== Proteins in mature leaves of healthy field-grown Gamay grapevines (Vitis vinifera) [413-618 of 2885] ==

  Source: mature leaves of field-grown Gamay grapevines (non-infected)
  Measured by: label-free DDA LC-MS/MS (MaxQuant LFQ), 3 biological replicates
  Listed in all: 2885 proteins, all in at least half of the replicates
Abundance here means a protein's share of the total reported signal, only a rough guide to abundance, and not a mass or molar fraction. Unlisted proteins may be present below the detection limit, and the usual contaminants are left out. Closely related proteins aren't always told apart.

413. 50S ribosomal protein L31 (VIT_18s0001g12850) [E0CQG2]; 0.018%
414. Rhodanese domain-containing protein (VITISV_010789) [A5C1X2]; 0.018%
415. cysteine desulfurase (VIT_00s0199g00170) [F6GZ61]; 0.018%
416. Reactive Intermediate Deaminase A, chloroplastic (VITISV_026634) [A5ATS8]; 0.018%
417. NmrA-like domain-containing protein (VIT_03s0038g03250) [D7U4X3]; 0.018%
418. Ferritin (VIT_13s0067g01840) [D7T4J5]; 0.018%
419. TCTP domain-containing protein (VIT_05s0020g01170) [A5BM68]; 0.018%
420. ATP-dependent Clp protease proteolytic subunit (VIT_00s0204g00220) [F6I796]; 0.018%
421. Tripeptidyl-peptidase 2 (VIT_16s0050g00490) [F6H6M8]; 0.018%
422. ATP-dependent Clp protease proteolytic subunit (VIT_03s0091g00700) [D7SXR5]; 0.018%
423. Uncharacterized protein (VIT_07s0151g01000) [D7TDX6]; 0.018%
424. Chaperone protein dnaJ A6, chloroplastic (VIT_00s0324g00040) [F6I297]; 0.018%
425. Peptidylprolyl isomerase (VIT_01s0150g00200) [D7TFJ5]; 0.018%
426. adenylate kinase (VIT_11s0149g00040) [F6HCJ8]; 0.018%
427. Large ribosomal subunit protein uL4c (VIT_06s0004g06140) [F6GUU0]; 0.018%
428. 60S ribosomal protein L11 (VIT_10s0003g01520) [F6HMA9]; 0.018%
429. ADP/ATP translocase (VIT_12s0028g03380) [F6H5F0]; 0.018%
430. HMA domain-containing protein (VIT_13s0074g00770) [D7UBY5]; 0.018%
431. Aminopeptidase (VITISV_012143) [A5AQ52]; 0.018%
432. Succinate--CoA ligase (VIT_17s0053g00120) [D7TXP9]; 0.017%
433. Protein translocase subunit SecA (VIT_07s0005g02610) [F6HZF9]; 0.017%
434. Cell division protein FtsZ-like 1, chloroplastic (VIT_19s0090g01320) [D7T850]; 0.017%
435. Outer envelope pore protein 24, chloroplastic (VIT_18s0001g12290) [E0CQ31]; 0.017%
436. acetyl-CoA C-acyltransferase (VIT_05s0051g00720) [D7TS82]; 0.017%
437. Proteasome subunit beta type (VIT_01s0010g02900) [D7TAR8]; 0.017%
438. 14-3-3-like protein (VIT_18s0001g06330) [F6H0X3]; 0.017%
439. Delta-aminolevulinic acid dehydratase (VIT_18s0001g02550) [A5B0X9]; 0.017%
440. Uncharacterized protein (VIT_08s0007g07350) [F6HLB8]; 0.017%
441. 26S proteasome non-ATPase regulatory subunit 2 homolog (VIT_12s0028g03130) [E0CTI4]; 0.017%
442. fructokinase (VIT_14s0006g01410) [D7TSR0]; 0.016%
443. D-3-phosphoglycerate dehydrogenase (VIT_03s0180g00130) [F6I5Y5]; 0.016%
444. Clp R domain-containing protein (VITISV_006813) [A5B483]; 0.016%
445. 3-isopropylmalate dehydratase (VIT_00s0551g00010) [A5B9M3]; 0.016%
446. Heme-binding protein 2 (VIT_19s0140g00210) [F6HRG1]; 0.016%
447. Universal stress protein PHOS32 (VIT_08s0007g01430) [A5C9Q0]; 0.016%
448. Protein TRIGALACTOSYLDIACYLGLYCEROL 4, chloroplastic (VIT_15s0021g00530) [D7SM50]; 0.016%
449. Aminotransferase class I/classII large domain-containing protein (VIT_03s0088g01040) [F6HBK5]; 0.016%
450. dihydrolipoyllysine-residue succinyltransferase (VIT_10s0116g01480) [F6H7I5]; 0.016%
451. Proteasome subunit alpha type (VIT_03s0038g02300) [D7U564]; 0.016%
452. Uncharacterized protein (VIT_14s0030g01170) [D7TUS9]; 0.016%, found in 2 of 3
453. coproporphyrinogen oxidase (VITISV_044041) [A5BF85]; 0.016%
454. F-box domain-containing protein (VIT_03s0038g03050) [F6I0W9]; 0.016%
455. Acetyltransferase component of pyruvate dehydrogenase complex (VIT_09s0002g01800) [D7TZW9]; 0.015%
456. UspA domain-containing protein (VIT_00s0510g00010) [D7T5Q2]; 0.015%
457. Subtilisin-like protease SBT1.7 (VIT_18s0001g09360) [F6GZN7]; 0.015%
458. Glutathione peroxidase (VIT_02s0025g03600) [F6HUD1]; 0.015%
459. Malic enzyme (VIT_15s0021g00500) [D7SM51]; 0.015%
460. Proteasome subunit alpha type (VIT_10s0042g00070) [A5BSR0]; 0.015%
461. Nascent polypeptide-associated complex subunit alpha-like protein (VIT_13s0067g00710) [D7UCZ6]; 0.015%
462. Prohibitin (VIT_14s0171g00430) [F6I5L8]; 0.015%
463. PPIase cyclophilin-type domain-containing protein (VIT_19s0014g03330) [F6H278]; 0.015%
464. Mitochondrial phosphate carrier protein 3, mitochondrial (VITISV_009551) [A5BWH9]; 0.015%
465. ATP-dependent Clp protease proteolytic subunit (clpP) [Q0ZIZ4]; 0.015%
466. Peptidyl-prolyl cis-trans isomerase (VITISV_040459) [A5APT3]; 0.015%
467. NADPH-protochlorophyllide oxidoreductase (VIT_12s0059g00270) [D7TE52]; 0.015%
468. Uncharacterized protein (VIT_15s0048g02980) [D7U7Z9]; 0.015%
469. phosphoglucomutase (alpha-D-glucose-1,6-bisphosphate-dependent) (VIT_13s0019g04370) [D7TM87]; 0.015%
470. Protein TIC 40, chloroplastic (VIT_18s0041g01360) [D7U970]; 0.015%
471. Probable bifunctional methylthioribulose-1-phosphate dehydratase/enolase-phosphatase E1 1 (VIT_19s0014g02480) [E0CSI1]; 0.015%
472. Adenylosuccinate synthetase, chloroplastic (PURA) [D7TI00]; 0.015%
473. Small ribosomal subunit protein uS3c (rps3) [Q0ZIY0]; 0.015%
474. Uncharacterized protein (VIT_06s0004g01910) [F6GU55]; 0.015%
475. Serine hydroxymethyltransferase (VIT_05s0029g00310) [F6GWF3]; 0.015%
476. Chloroplastic lipocalin (VIT_19s0177g00320) [F6H9B7]; 0.015%
477. Proteasome subunit alpha type (VITISV_007438) [A5BYS9]; 0.015%
478. Tr-type G domain-containing protein (VIT_08s0007g08290) [D7THY7]; 0.014%
479. Large ribosomal subunit protein uL6c (VIT_12s0059g02250) [D7TEL8]; 0.014%
480. NAD(P)-binding domain-containing protein (VIT_04s0008g07400) [F6H3M3]; 0.014%
481. Zeaxanthin epoxidase, chloroplastic (ZEP) [Q5SGC9]; 0.014%
482. RRM domain-containing protein (VIT_17s0000g07330) [F6GSZ1]; 0.014%
483. phosphoglucomutase (alpha-D-glucose-1,6-bisphosphate-dependent) (VIT_01s0011g05210) [D7T8Q7]; 0.014%
484. 10 kDa chaperonin 1, chloroplastic (VIT_15s0021g00830) [F6GVE3]; 0.014%
485. Tubulin beta chain (VIT_06s0009g02020) [F6HAG6]; 0.014%
486. dihydrolipoyl dehydrogenase (VIT_05s0077g01210) [D7SY46]; 0.014%
487. Acetyl-CoA acetyltransferase, cytosolic 1 (VIT_12s0057g01200) [F6HHQ7]; 0.014%
488. PsbP C-terminal domain-containing protein (VIT_13s0019g00320) [D7TLZ2]; 0.014%
489. Riboflavin synthase (VIT_12s0028g03780) [F6H5B6]; 0.014%
490. Calreticulin (VIT_14s0060g01290) [D7UA21]; 0.014%
491. Cyanobacterial aminoacyl-tRNA synthetase CAAD domain-containing protein (VIT_00s0199g00150) [D7SSS3]; 0.014%
492. Thioredoxin domain-containing protein (VIT_10s0042g00200) [F6HIN7]; 0.014%
493. N-acyl-aliphatic-L-amino acid amidohydrolase (VIT_03s0038g04040) [F6I0Q2]; 0.014%
494. NADH-cytochrome b5 reductase (VIT_11s0016g04970) [D7TBY5]; 0.014%
495. Adenosine kinase (VIT_13s0019g04480) [F6HNF4]; 0.014%
496. phosphoenolpyruvate carboxylase (VIT_12s0028g02180) [A5AH72]; 0.014%
497. AB hydrolase-1 domain-containing protein (VIT_09s0002g07500) [D7U166]; 0.014%
498. Aconitase/3-isopropylmalate dehydratase large subunit alpha/beta/alpha domain-containing protein (VIT_08s0056g01640) [F6HMP3]; 0.013%
499. AIG1-type G domain-containing protein (VIT_07s0005g00180) [F6HZ35]; 0.013%
500. Uncharacterized protein (VIT_05s0094g01380) [A5AQ16]; 0.013%
501. RNA helicase (VIT_04s0008g05330) [F6H316]; 0.013%
502. Large ribosomal subunit protein uL3c (VIT_15s0024g00390) [F6I5H4]; 0.013%
503. Short-chain dehydrogenase/reductase (VIT_15s0046g03590) [D7UC32]; 0.013%
504. Glucose-6-phosphate isomerase (VIT_18s0001g07280) [F6H116]; 0.013%
505. Glutathione S-transferase (VIT_01s0026g01340) [F6HPH1]; 0.013%
506. aldehyde dehydrogenase (NAD(+)) (VIT_01s0026g00220) [F6HPN2]; 0.013%
507. ATP synthase 24 kDa subunit, mitochondrial (VIT_07s0031g01740) [D7SW76]; 0.013%
508. polyribonucleotide nucleotidyltransferase (VIT_08s0056g01420) [F6HMM7]; 0.013%
509. Triosephosphate isomerase, cytosolic (VIT_13s0019g01090) [D7TLU7]; 0.013%
510. Outer envelope pore protein 37, chloroplastic (VIT_05s0094g01390) [D7T2M4]; 0.013%
511. Proteasome subunit alpha type (VIT_08s0040g00410) [A5AXI5]; 0.013%
512. CCT-theta (VIT_08s0007g07460) [D7TI60]; 0.013%
513. 3-hydroxyisobutyryl-CoA hydrolase (VIT_11s0016g04290) [F6HH42]; 0.013%
514. Geranylgeranyl diphosphate reductase, chloroplastic (VIT_17s0000g06280) [F6GT73]; 0.013%
515. RRM domain-containing protein (VIT_15s0048g02560) [F6I2Y3]; 0.013%
516. Water stress and hypersensitive response domain-containing protein (VITISV_042205) [A5B1L7]; 0.013%
517. Glycosyltransferase (VvGT6) [C7G3B6]; 0.013%
518. Chalcone--flavanone isomerase 2 (CHI2/CHI1) [A5ANT9]; 0.013%
519. Gamma aminobutyrate transaminase 3, chloroplastic (VIT_03s0017g01760) [F6HTM6]; 0.013%
520. WPP domain-containing protein (VIT_07s0104g00520) [F6HQ59]; 0.013%
521. Aspergillus nuclease S1 (VIT_00s0301g00110) [D7SSG7]; 0.013%
522. Alanine--tRNA ligase (VIT_01s0011g02280) [F6HF38]; 0.013%
523. AAA+ ATPase domain-containing protein (VITISV_001355) [A5AEY4]; 0.013%
524. PDZ domain-containing protein (VIT_14s0108g00580) [F6H5S5]; 0.012%
525. Photosystem II repair protein PSB27-H1, chloroplastic (VIT_12s0059g01810) [F6HIG7]; 0.012%
526. Isocitrate lyase (VIT_05s0124g00020) [F6I3Q7]; 0.012%
527. soluble epoxide hydrolase (VIT_05s0077g02020) [F6H6W4]; 0.012%
528. Xaa-Pro aminopeptidase P (VIT_14s0128g00750) [F6HZ07]; 0.012%
529. Peptidylprolyl isomerase (VIT_05s0094g00100) [D7T2A7]; 0.012%
530. aldehyde dehydrogenase (NAD(+)) (VIT_11s0016g00900) [D7TCD6]; 0.012%
531. CYTH domain-containing protein (VIT_11s0118g00440) [F6HCH5]; 0.012%
532. CBS domain-containing protein (VIT_07s0031g00200) [F6H4H6]; 0.012%
533. Sugar phosphate transporter domain-containing protein (VIT_10s0003g00300) [D7TJE0]; 0.012%
534. D-3-phosphoglycerate dehydrogenase (VIT_18s0001g09890) [F6GZY2]; 0.012%
535. Cytochrome c oxidase subunit 6b-1 (VIT_13s0067g03800) [F6HC13]; 0.012%
536. Chlorophyll a-b binding protein, chloroplastic (VIT_00s0181g00180) [F6H7T7]; 0.012%
537. Uncharacterized protein (VIT_07s0031g01560) [D7SW56]; 0.012%
538. Probable N-acetyl-gamma-glutamyl-phosphate reductase, chloroplastic (VIT_03s0063g01110) [F6HQF0]; 0.012%
539. acylaminoacyl-peptidase (VIT_05s0020g04590) [D7T777]; 0.012%
540. Superoxide dismutase (VIT_08s0007g07280) [D7TI74]; 0.012%
541. glutaminase (VIT_06s0004g03000) [F6GTZ8]; 0.012%
542. Prokaryotic-type class I peptide chain release factors domain-containing protein (VIT_07s0104g01470) [D7TP29]; 0.012%
543. Probable glutamyl endopeptidase, chloroplastic (VIT_07s0005g01460) [D7U2I4]; 0.012%
544. Kinesin motor domain-containing protein (VIT_00s0313g00080) [A5C8Q9]; 0.012%
545. Eukaryotic translation initiation factor 3 subunit I (VIT_01s0011g06630) [A5AL04]; 0.012%
546. Carbonic anhydrase (VIT_01s0127g00720) [D7TDF1]; 0.012%
547. 3-hydroxyisobutyrate dehydrogenase-like 1, mitochondrial (VIT_11s0016g03100) [F6HGK8]; 0.012%
548. Cytochrome c domain-containing protein (VIT_09s0002g05950) [D7U0V9]; 0.012%
549. Fatty acid hydroperoxide lyase 1 (VIT_12s0059g01060) [F6HID6]; 0.011%
550. demethylphylloquinone reductase (VIT_07s0031g02690) [F6H4F2]; 0.011%
551. Temperature-induced lipocalin (TIL) [Q38JC9]; 0.011%
552. peptidylprolyl isomerase (VIT_05s0094g00420) [F6HAX0]; 0.011%
553. Uroporphyrinogen decarboxylase (VIT_13s0067g02450) [D7T4F6]; 0.011%
554. Uncharacterized protein (VIT_01s0150g00190) [D7TFJ4]; 0.011%
555. Uncharacterized protein (acsF) [F6HQS3]; 0.011%
556. Plasma membrane ATPase (VIT_17s0000g05540) [D7SIH5]; 0.011%
557. Putative aquaporin (PIP1) [Q0MX16]; 0.011%
558. Uncharacterized protein (VIT_07s0005g00070) [F6HZ29]; 0.011%
559. Carboxymethylenebutenolidase homolog (VIT_18s0041g00350) [D7U9D0]; 0.011%
560. Large ribosomal subunit protein uL2cz/uL2cy (rpl2-A) [Q0ZIX7]; 0.011%
561. Small ribosomal subunit protein uS7 domain-containing protein (VIT_08s0007g07220) [F6HLE8]; 0.011%
562. Nuclear transport factor 2 domain-containing protein (VIT_01s0010g03790) [A5BM29]; 0.011%
563. glutathione transferase (VIT_13s0067g03470) [D7T492]; 0.011%
564. Dolichyl-diphosphooligosaccharide--protein glycosyltransferase subunit 2 (VIT_07s0005g03640) [D7U318]; 0.011%
565. 40S ribosomal protein S28 (VITISV_030422) [F6I063]; 0.011%
566. acetylglutamate kinase (VIT_04s0008g03050) [F6H2W8]; 0.011%
567. Fructose-bisphosphate aldolase (VIT_01s0011g04350) [F6HFL6]; 0.011%
568. Translation initiation factor IF-3 (VIT_11s0037g00520) [D7U1D4]; 0.011%
569. 14-3-3 domain-containing protein (VIT_07s0191g00090) [A5AEH1]; 0.011%
570. Starch synthase, chloroplastic/amyloplastic (VIT_15s0048g02600) [D7U828]; 0.011%
571. E1 ubiquitin-activating enzyme (VIT_06s0004g07060) [F6GUM1]; 0.011%
572. Dual specificity protein phosphatase 4 (VIT_00s0250g00020) [D7SYX3]; 0.011%
573. Uncharacterized protein (VITISV_026771) [A5BU18]; 0.011%, found in 2 of 3
574. Enoyl reductase (ER) domain-containing protein (L-IDH2) [D7TMY3]; 0.011%
575. Putative photosystem I reaction center subunit N (PsaN) [F6I0D9]; 0.011%
576. Elongation factor 1-gamma (VIT_18s0041g01900) [F6I455]; 0.011%
577. Chlorophyll a-b binding protein, chloroplastic (VIT_19s0014g00160) [A5C4U9]; 0.011%
578. UspA domain-containing protein (WSK_1030) [F6H727]; 0.011%
579. Luminal-binding protein 5 (VIT_16s0098g01580) [F6H7B3]; 0.011%
580. Pro-resilin (VIT_14s0108g01160) [F6H5V8]; 0.01%
581. Amidophosphoribosyltransferase (VIT_03s0038g00880) [F6I180]; 0.01%
582. arginine--tRNA ligase (VIT_11s0016g02990) [F6HGX8]; 0.01%
583. Tocopherol cyclase, chloroplastic (VIT_04s0008g03600) [D7SUC0]; 0.01%
584. Stromal processing peptidase, chloroplastic (VIT_18s0122g00160) [D7UDI7]; 0.01%
585. acetate--CoA ligase (VITISV_019712) [D7SVD4]; 0.01%
586. 60S acidic ribosomal protein P0 (VIT_13s0067g00270) [F6HC03]; 0.01%
587. Peptidase S9 prolyl oligopeptidase catalytic domain-containing protein (VIT_18s0001g11140) [F6H1E0]; 0.01%
588. Small ribosomal subunit protein uS10 domain-containing protein (VIT_16s0022g01460) [A5AJ83]; 0.01%
589. S-formylglutathione hydrolase (VIT_08s0007g09010) [D7THS4]; 0.01%
590. Triosephosphate isomerase, cytosolic (VITISV_033715) [A5AZX9]; 0.01%
591. all-trans-nonaprenyl-diphosphate synthase [geranylgeranyl-diphosphatespecific] (VIT_19s0014g00070) [F6H2J4]; 0.01%
592. 40S ribosomal protein S7 (VITISV_000603) [A5AWN5]; 0.01%
593. FAD-binding PCMH-type domain-containing protein (VIT_08s0007g05710) [F6HLP5]; 0.01%
594. 4-coumarate--CoA ligase (VITISV_000975) [A5B2E7]; 0.01%
595. Uncharacterized protein (VIT_05s0062g00890) [F6I490]; 0.01%
596. GATA-type transcription activator N-terminal domain-containing protein (VIT_13s0067g02560) [D7T4E9]; 0.0099%
597. Tropinone reductase-like (VIT_08s0007g00920) [D7THJ0]; 0.0099%
598. Beta-fructofuranosidase (VIT_16s0022g00670) [F6HAU0]; 0.0098%
599. EF-hand domain-containing protein (VIT_03s0038g01380) [D7U5C7]; 0.0098%
600. Trans-2-enoyl-CoA reductase, mitochondrial (VIT_17s0000g08840) [D7SHN0]; 0.0098%
601. Small ribosomal subunit protein eS1y (GSVIVT00031140001) [A7Q5X9]; 0.0098%
602. Synechocystis YCF37 (VIT_00s0207g00250) [A5BVF7]; 0.0098%
603. alanine--glyoxylate transaminase (VIT_07s0031g01330) [D7SW34]; 0.0097%
604. Peptidylprolyl isomerase (VIT_00s0769g00010) [D7TGC8]; 0.0097%
605. ThiC-associated domain-containing protein (VIT_06s0004g06130) [F6GUU1]; 0.0097%
606. Metacaspase-5 (VIT_19s0085g01030) [F6H9S5]; 0.0097%
607. phenylalanine--tRNA ligase (VIT_11s0103g00120) [D7UBM0]; 0.0096%
608. Plastid lipid-associated protein/fibrillin conserved domain-containing protein (VIT_06s0004g01220) [D7SLD3]; 0.0096%
609. Large ribosomal subunit protein uL11c (VIT_02s0025g02890) [F6HU93]; 0.0096%
610. SLH domain-containing protein (VIT_16s0050g00600) [F6H6M7]; 0.0095%
611. ABC transporter domain-containing protein (VIT_17s0000g05850) [D7SIE3]; 0.0095%
612. Cytochrome c oxidase subunit 6b-1 (VIT_13s0067g03810) [F6HC12]; 0.0094%
613. Glucose-6-phosphate 1-dehydrogenase (VIT_12s0057g00940) [F6HHP3]; 0.0093%
614. Gamma carbonic anhydrase-like 2, mitochondrial (VIT_17s0000g01240) [F6GSW3]; 0.0093%
615. Uncharacterized protein (VIT_15s0046g03400) [F6I6I4]; 0.0093%
616. DUF3119 family protein (VIT_11s0016g05260) [D7TC09]; 0.0093%
617. ABC transporter B family member 28 (VIT_16s0100g00350) [D7TMX7]; 0.0093%
618. Protein thylakoid formation 1, chloroplastic (VIT_12s0057g00020) [F6HHI1]; 0.0092%